# Os02g0478700 – 40S ribosomal protein S27, Oryza sativa

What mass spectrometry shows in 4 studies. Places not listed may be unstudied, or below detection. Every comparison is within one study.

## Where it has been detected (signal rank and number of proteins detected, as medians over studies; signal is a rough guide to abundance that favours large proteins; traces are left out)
seed	#280 of 6000 (1 study)
leaf	#590 of 7700 (4 studies, 160 to 3400)

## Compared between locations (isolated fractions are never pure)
seed vs leaf — Oryza sativa — 1.9x higher (n=3)